# Zymomonas mobilis ZMO1353 (UPF0303 protein ZMO1353)

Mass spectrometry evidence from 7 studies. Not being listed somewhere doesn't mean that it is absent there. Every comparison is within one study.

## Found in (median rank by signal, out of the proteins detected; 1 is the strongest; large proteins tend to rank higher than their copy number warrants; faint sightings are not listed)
• cultured cells | no. 530 of 1500 (7 studies, 360 to 610)

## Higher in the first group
• cellobiose-adapted growth vs glucose growth, in cell pellets of Zymomonas mobilis ZM4 expressing Caulobacter crescentus glycosyl hydrolase GH3: 1.8× (n=3)
• cellobiose-adapted growth vs glucose growth, in extracellular fraction (culture supernatant) of Zymomonas mobilis ZM4 expressing Caulobacter crescentus glycosyl hydrolase GH3: 1.6× (n=3)
• sucrose-adapted growth vs glucose growth, in extracellular fraction (culture supernatant) of Zymomonas mobilis ZM4 expressing Caulobacter crescentus glycosyl hydrolase GH3: 1.8× (n=3)
• 25% hydrolysate vs minimal medium, in Zymomonas mobilis ZM4 cultures grown anaerobically: 1.9× (n=3)
• 50% hydrolysate vs minimal medium, in Zymomonas mobilis ZM4 cultures grown anaerobically: 1.9× (n=3)
• 100% hydrolysate vs minimal medium, in Zymomonas mobilis ZM4 cultures grown anaerobically: 1.6× (n=3)
• 0.1 M isobutanol vs untreated minimal medium, in Zymomonas mobilis ZM4 cultures grown anaerobically: 1.5× (n=4)
• 0.15 M isobutanol vs untreated minimal medium, in Zymomonas mobilis ZM4 cultures grown anaerobically: 1.9× (n=4)